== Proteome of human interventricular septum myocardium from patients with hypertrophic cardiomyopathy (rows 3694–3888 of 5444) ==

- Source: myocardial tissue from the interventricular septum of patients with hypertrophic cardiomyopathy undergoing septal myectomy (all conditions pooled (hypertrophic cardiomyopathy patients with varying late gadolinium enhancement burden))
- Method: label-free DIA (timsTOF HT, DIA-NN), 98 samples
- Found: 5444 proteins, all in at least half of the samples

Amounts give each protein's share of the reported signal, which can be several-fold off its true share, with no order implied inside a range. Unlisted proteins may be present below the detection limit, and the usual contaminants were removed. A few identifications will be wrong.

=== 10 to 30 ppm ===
{"symbol": "A0A5C2FXA4", "name": "IGL c1611_light_IGKV3-11_IGKJ5"}
{"symbol": "A0A5C2FYS5", "name": "IGL c2039_light_IGLV2-14_IGLJ1"}
{"symbol": "A0A5C2G6P7", "name": "IGL c84_light_IGKV1-5_IGKJ1"}
{"symbol": "A0A5C2G7M3", "name": "IGL c3685_light_IGKV3-11_IGKJ4"}
{"symbol": "A0A5C2G8R8", "name": "IGL c4035_light_IGKV2-30_IGKJ1"}
{"symbol": "A0A5C2GPB7", "name": "IG c534_heavy_IGHV3-53_IGHD3-3_IGHJ4"}
{"symbol": "A0A5C2H0S8", "name": "IG c1548_light_IGKV1-9_IGKJ4"}
{"symbol": "ABI2", "name": "Abl interactor 2"}
{"symbol": "ACTL6A", "name": "Actin-like protein 6A"}
{"symbol": "ADCK5", "name": "Uncharacterized aarF domain-containing protein kinase 5"}
{"symbol": "AGPAT1", "name": "1-acyl-sn-glycerol-3-phosphate acyltransferase alpha"}
{"symbol": "AGTRAP", "name": "Type-1 angiotensin II receptor-associated protein"}
{"symbol": "AKAP13", "name": "A-kinase anchor protein 13"}
{"symbol": "AKT2", "name": "RAC-beta serine/threonine-protein kinase"}
{"symbol": "ANO6", "name": "Anoctamin-6"}
{"symbol": "ARHGAP35", "name": "Rho GTPase-activating protein 35"}
{"symbol": "ARHGEF2", "name": "Rho guanine nucleotide exchange factor 2"}
{"symbol": "ARL15", "name": "ADP-ribosylation factor-like protein 15"}
{"symbol": "ARRB1", "name": "Beta-arrestin-1"}
{"symbol": "ASL", "name": "Argininosuccinate lyase"}
{"symbol": "ATP13A1", "name": "Endoplasmic reticulum transmembrane helix translocase"}
{"symbol": "ATP6V1F", "name": "V-type proton ATPase subunit F"}
{"symbol": "B7Z2K2", "name": "cDNA FLJ54673"}
{"symbol": "B7Z532", "name": "60 kDa heat shock protein, mitochondrial"}
{"symbol": "BAG1", "name": "BAG family molecular chaperone regulator 1"}
{"symbol": "BAG5", "name": "BAG family molecular chaperone regulator 5"}
{"symbol": "C14orf159", "name": "D-glutamate cyclase"}
{"symbol": "C19orf12", "name": "Protein C19orf12"}
{"symbol": "C2orf88", "name": "Small membrane A-kinase anchor protein"}
{"symbol": "C8G", "name": "Complement component C8 gamma chain"}
{"symbol": "CAMK2G", "name": "Calcium/calmodulin-dependent protein kinase type II subunit gamma"}
{"symbol": "CARM1", "name": "Histone-arginine methyltransferase CARM1"}
{"symbol": "CBX5", "name": "Chromobox protein homolog 5"}
{"symbol": "CD209", "name": "CD209 antigen"}
{"symbol": "CD99L2", "name": "CD99 antigen-like protein 2"}
{"symbol": "CFAP20", "name": "Cilia- and flagella-associated protein 20"}
{"symbol": "CFHR5", "name": "Complement factor H-related protein 5"}
{"symbol": "CIAO2B", "name": "Cytosolic iron-sulfur assembly component 2B"}
{"symbol": "CLPTM1L", "name": "Lipid scramblase CLPTM1L"}
{"symbol": "COG8", "name": "Conserved oligomeric Golgi complex subunit 8"}
{"symbol": "COL28A1", "name": "Collagen alpha-1(XXVIII) chain"}
{"symbol": "CSNK1D", "name": "Casein kinase I isoform delta"}
{"symbol": "CTPS1", "name": "CTP synthase 1"}
{"symbol": "CYRIA", "name": "CYFIP-related Rac1 interactor A"}
{"symbol": "DCLK1", "name": "Serine/threonine-protein kinase DCLK1"}
{"symbol": "DDX42", "name": "ATP-dependent RNA helicase DDX42"}
{"symbol": "DDX46", "name": "Probable ATP-dependent RNA helicase DDX46"}
{"symbol": "DIP2B", "name": "Disco-interacting protein 2 homolog B"}
{"symbol": "DNAJC5", "name": "DnaJ homolog subfamily C member 5"}
{"symbol": "DNLZ", "name": "DNL-type zinc finger protein"}
{"symbol": "DNM3", "name": "Dynamin-3"}
{"symbol": "DPP8", "name": "Dipeptidyl peptidase 8"}
{"symbol": "DRG1", "name": "Developmentally-regulated GTP-binding protein 1"}
{"symbol": "DYNC2H1", "name": "Cytoplasmic dynein 2 heavy chain 1"}
{"symbol": "DYRK1A", "name": "Dual specificity tyrosine-phosphorylation-regulated kinase 1A"}
{"symbol": "ECE1", "name": "Endothelin-converting enzyme 1"}
{"symbol": "EDC4", "name": "Enhancer of mRNA-decapping protein 4"}
{"symbol": "EIF2AK2", "name": "Interferon-induced, double-stranded RNA-activated protein kinase"}
{"symbol": "EIF2B3", "name": "Translation initiation factor eIF2B subunit gamma"}
{"symbol": "ELANE", "name": "Neutrophil elastase"}
{"symbol": "ELMO1", "name": "Engulfment and cell motility protein 1"}
{"symbol": "EOGT", "name": "EGF domain-specific O-linked N-acetylglucosamine transferase"}
{"symbol": "EVPL", "name": "Envoplakin"}
{"symbol": "FAM120B", "name": "Constitutive coactivator of peroxisome proliferator-activated receptor gamma"}
{"symbol": "FAM98C", "name": "Protein FAM98C"}
{"symbol": "FARS2", "name": "Phenylalanine--tRNA ligase, mitochondrial"}
{"symbol": "FASN", "name": "Fatty acid synthase"}
{"symbol": "FBXO22", "name": "F-box only protein 22"}
{"symbol": "GAB1", "name": "GRB2-associated-binding protein 1"}
{"symbol": "GAPDHS", "name": "Glyceraldehyde-3-phosphate dehydrogenase, testis-specific"}
{"symbol": "GAR1", "name": "H/ACA ribonucleoprotein complex subunit 1"}
{"symbol": "GCLM", "name": "Glutamate--cysteine ligase regulatory subunit"}
{"symbol": "GGPS1", "name": "Geranylgeranyl pyrophosphate synthase"}
{"symbol": "GIGYF2", "name": "GRB10-interacting GYF protein 2"}
{"symbol": "GLTP", "name": "Glycolipid transfer protein"}
{"symbol": "GLYR1", "name": "Cytokine-like nuclear factor N-PAC"}
{"symbol": "GNB5", "name": "Guanine nucleotide-binding protein subunit beta-5"}
{"symbol": "GNPAT", "name": "Dihydroxyacetone phosphate acyltransferase"}
{"symbol": "GOSR1", "name": "Golgi SNAP receptor complex member 1"}
{"symbol": "GPX8", "name": "Probable glutathione peroxidase 8"}
{"symbol": "GTF2F2", "name": "General transcription factor IIF subunit 2"}
{"symbol": "GTPBP4", "name": "GTP-binding protein 4"}
{"symbol": "GUCY1A1", "name": "Guanylate cyclase soluble subunit alpha-1"}
{"symbol": "HAAO", "name": "3-hydroxyanthranilate 3,4-dioxygenase"}
{"symbol": "HS1BP3", "name": "HCLS1-binding protein 3"}
{"symbol": "HYI", "name": "Putative hydroxypyruvate isomerase"}
{"symbol": "IFIT1", "name": "Antiviral innate immune response effector IFIT1"}
{"symbol": "IGFALS", "name": "Insulin-like growth factor-binding protein complex acid labile subunit"}
{"symbol": "IKBKB", "name": "Inhibitor of nuclear factor kappa-B kinase subunit beta"}
{"symbol": "ITFG1", "name": "T-cell immunomodulatory protein"}
{"symbol": "ITGA3", "name": "Integrin alpha-3"}
{"symbol": "ITPR1", "name": "Inositol 1,4,5-trisphosphate-gated calcium channel ITPR1"}
{"symbol": "JCHAIN", "name": "Immunoglobulin J chain"}
{"symbol": "KIAA2013", "name": "Uncharacterized protein KIAA2013"}
{"symbol": "LARP7", "name": "La-related protein 7"}
{"symbol": "LBR", "name": "Delta(14)-sterol reductase LBR"}
{"symbol": "LETMD1", "name": "LETM1 domain-containing protein 1"}
{"symbol": "LRRC14B", "name": "Leucine-rich repeat-containing protein 14B"}
{"symbol": "LRSAM1", "name": "E3 ubiquitin-protein ligase LRSAM1"}
{"symbol": "LSM14A", "name": "Protein LSM14 homolog A"}
{"symbol": "LYRM2", "name": "LYR motif-containing protein 2"}
{"symbol": "MARK2", "name": "Serine/threonine-protein kinase MARK2"}
{"symbol": "MBLAC2", "name": "Acyl-coenzyme A thioesterase MBLAC2"}
{"symbol": "MBNL1", "name": "Muscleblind-like protein 1"}
{"symbol": "MFSD1", "name": "Lysosomal dipeptide transporter MFSD1"}
{"symbol": "MGP", "name": "Matrix Gla protein"}
{"symbol": "MIA2", "name": "Melanoma inhibitory activity protein 2"}
{"symbol": "MIB2", "name": "E3 ubiquitin-protein ligase MIB2"}
{"symbol": "MME", "name": "Neprilysin"}
{"symbol": "MRPL21", "name": "Large ribosomal subunit protein bL21m"}
{"symbol": "MRPL42", "name": "Large ribosomal subunit protein mL42"}
{"symbol": "MTR", "name": "Methionine synthase"}
{"symbol": "MYO7A", "name": "Unconventional myosin-VIIa"}
{"symbol": "NAA25", "name": "N-alpha-acetyltransferase 25, NatB auxiliary subunit"}
{"symbol": "NAA50", "name": "N-alpha-acetyltransferase 50"}
{"symbol": "NAAA", "name": "N-acylethanolamine-hydrolyzing acid amidase"}
{"symbol": "NFIX", "name": "Nuclear factor 1 X-type"}
{"symbol": "NMD3", "name": "60S ribosomal export protein NMD3"}
{"symbol": "NRBP1", "name": "Nuclear receptor-binding protein"}
{"symbol": "NSUN2", "name": "RNA cytosine C(5)-methyltransferase NSUN2"}
{"symbol": "NT5DC1", "name": "5'-nucleotidase domain-containing protein 1"}
{"symbol": "NUDT15", "name": "Nucleotide triphosphate diphosphatase NUDT15"}
{"symbol": "NUP107", "name": "Nuclear pore complex protein Nup107"}
{"symbol": "NUP62", "name": "Nuclear pore glycoprotein p62"}
{"symbol": "ORC1", "name": "Origin recognition complex subunit 1"}
{"symbol": "PCNA", "name": "Proliferating cell nuclear antigen"}
{"symbol": "PCOLCE2", "name": "Procollagen C-endopeptidase enhancer 2"}
{"symbol": "PELO", "name": "Protein pelota homolog"}
{"symbol": "PGGT1B", "name": "Geranylgeranyl transferase type-1 subunit beta"}
{"symbol": "PGK2", "name": "Phosphoglycerate kinase 2"}
{"symbol": "PI16", "name": "Peptidase inhibitor 16"}
{"symbol": "PIN4", "name": "Peptidyl-prolyl cis-trans isomerase NIMA-interacting 4"}
{"symbol": "PIP4P2", "name": "Type 2 phosphatidylinositol 4,5-bisphosphate 4-phosphatase"}
{"symbol": "PLCL2", "name": "Inactive phospholipase C-like protein 2"}
{"symbol": "PLEKHM2", "name": "Pleckstrin homology domain-containing family M member 2"}
{"symbol": "POLG2", "name": "DNA polymerase subunit gamma-2"}
{"symbol": "PPM1G", "name": "Protein phosphatase 1G"}
{"symbol": "PPP1R3G", "name": "Protein phosphatase 1 regulatory subunit 3G"}
{"symbol": "PPP4R3B", "name": "Serine/threonine-protein phosphatase 4 regulatory subunit 3B"}
{"symbol": "PROM1", "name": "Prominin-1"}
{"symbol": "PRRC2C", "name": "Protein PRRC2C"}
{"symbol": "PTRHD1", "name": "Putative peptidyl-tRNA hydrolase PTRHD1"}
{"symbol": "PYGL", "name": "Glycogen phosphorylase, liver form"}
{"symbol": "RAB13", "name": "Ras-related protein Rab-13"}
{"symbol": "RAB8B", "name": "Ras-related protein Rab-8B"}
{"symbol": "RASA3", "name": "Ras GTPase-activating protein 3"}
{"symbol": "RB1CC1", "name": "RB1-inducible coiled-coil protein 1"}
{"symbol": "RNF14", "name": "E3 ubiquitin-protein ligase RNF14"}
{"symbol": "RRM2B", "name": "Ribonucleoside-diphosphate reductase subunit M2 B"}
{"symbol": "SCAMP4", "name": "Secretory carrier-associated membrane protein 4"}
{"symbol": "SCPEP1", "name": "Retinoid-inducible serine carboxypeptidase"}
{"symbol": "SDHAF1", "name": "Succinate dehydrogenase assembly factor 1, mitochondrial"}
{"symbol": "SHOC2", "name": "Leucine-rich repeat protein SHOC-2"}
{"symbol": "SLC27A4", "name": "Long-chain fatty acid transport protein 4"}
{"symbol": "SNRPB2", "name": "U2 small nuclear ribonucleoprotein B''"}
{"symbol": "SPATS2L", "name": "SPATS2-like protein"}
{"symbol": "SPNS1", "name": "Protein spinster homolog 1"}
{"symbol": "SRP68", "name": "Signal recognition particle subunit SRP68"}
{"symbol": "SRP72", "name": "Signal recognition particle subunit SRP72"}
{"symbol": "SSRP1", "name": "FACT complex subunit SSRP1"}
{"symbol": "STS", "name": "Steryl-sulfatase"}
{"symbol": "STX5", "name": "Syntaxin-5"}
{"symbol": "TARS3", "name": "Threonine--tRNA ligase 2, cytoplasmic"}
{"symbol": "TBL1XR1", "name": "F-box-like/WD repeat-containing protein TBL1XR1"}
{"symbol": "TESC", "name": "Calcineurin B homologous protein 3"}
{"symbol": "TFB1M", "name": "Dimethyladenosine transferase 1, mitochondrial"}
{"symbol": "TIGAR", "name": "Fructose-2,6-bisphosphatase TIGAR"}
{"symbol": "TMEM127", "name": "Transmembrane protein 127"}
{"symbol": "TMEM164", "name": "Transmembrane protein 164"}
{"symbol": "TMEM192", "name": "Transmembrane protein 192"}
{"symbol": "TMEM38A", "name": "Trimeric intracellular cation channel type A"}
{"symbol": "TNS3", "name": "Tensin-3"}
{"symbol": "TOR4A", "name": "Torsin-4A"}
{"symbol": "TP53I11", "name": "Tumor protein p53-inducible protein 11"}
{"symbol": "TRA2A", "name": "Transformer-2 protein homolog alpha"}
{"symbol": "TRAK1", "name": "Trafficking kinesin-binding protein 1"}
{"symbol": "TRIM47", "name": "E3 ubiquitin-protein ligase TRIM47"}
{"symbol": "TRMU", "name": "Mitochondrial tRNA-specific 2-thiouridylase 1"}
{"symbol": "TRNT1", "name": "CCA tRNA nucleotidyltransferase 1, mitochondrial"}
{"symbol": "TSPAN4", "name": "Tetraspanin-4"}
{"symbol": "TTC7B", "name": "Tetratricopeptide repeat protein 7B"}
{"symbol": "TUBGCP3", "name": "Gamma-tubulin complex component 3"}
{"symbol": "UBLCP1", "name": "Ubiquitin-like domain-containing CTD phosphatase 1"}
{"symbol": "UBTF", "name": "Nucleolar transcription factor 1"}
{"symbol": "UEVLD", "name": "Ubiquitin-conjugating enzyme E2 variant 3"}
{"symbol": "UQCC4", "name": "Ubiquinol-cytochrome c reductase complex assembly factor 4"}
{"symbol": "USP47", "name": "Ubiquitin carboxyl-terminal hydrolase 47"}
{"symbol": "VAMP5", "name": "Vesicle-associated membrane protein 5"}
{"symbol": "VARS2", "name": "Valine--tRNA ligase, mitochondrial"}
{"symbol": "VPS26B", "name": "Vacuolar protein sorting-associated protein 26B"}
{"symbol": "VTI1A", "name": "Vesicle transport through interaction with t-SNAREs homolog 1A"}
{"symbol": "WDFY1", "name": "WD repeat and FYVE domain-containing protein 1"}
{"symbol": "YTHDF3", "name": "YTH domain-containing family protein 3"}
{"symbol": "ZFYVE26", "name": "Zinc finger FYVE domain-containing protein 26"}
{"symbol": "ZPR1", "name": "Zinc finger protein ZPR1"}